**PA1941 (Cytochrome c domain-containing protein), Pseudomonas aeruginosa [Q9I2G3]**

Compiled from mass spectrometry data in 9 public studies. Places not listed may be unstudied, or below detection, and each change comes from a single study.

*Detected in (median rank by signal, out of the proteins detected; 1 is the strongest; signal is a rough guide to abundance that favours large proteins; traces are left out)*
  cultured cells (Pseudomonas aeruginosa with Pseudomonas phage WCHPA-P1) [no. 1100 of 3400 (1 study)]
  cultured cells [no. 1200 of 3000 (8 studies, middle half 1100 to 1400)]
  cultured cells (Pseudomonas aeruginosa with Pseudomonas phage phiKZ) [no. 1600 of 3300 (1 study)]
  intracellular in epithelial cells (Pseudomonas aeruginosa with Homo sapiens) [no. 2500 of 4200 (1 study)]

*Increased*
  Pseudomonas aeruginosa clinical isolate LESB58 grown in cation-adjusted Mueller-Hinton broth | carbenicillin (4 h) vs untreated 4 h control | 3.3× (n=4)
  Pseudomonas aeruginosa clinical isolate LESB58 grown in cation-adjusted Mueller-Hinton broth | piperacillin (4 h) vs untreated 4 h control | 2.1× (n=4)

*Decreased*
  Pseudomonas aeruginosa cultured in LB medium to early stationary phase | oxaborole-resistant mutant 5 vs wild type | 2× (n=4)
  Pseudomonas aeruginosa cultured in LB medium to early stationary phase | oxaborole-resistant mutant 7 vs wild type | 1.8× (n=4)
  Pseudomonas aeruginosa cultured in LB medium to early stationary phase | oxaborole-resistant mutant 11 vs wild type | 1.9× (n=4)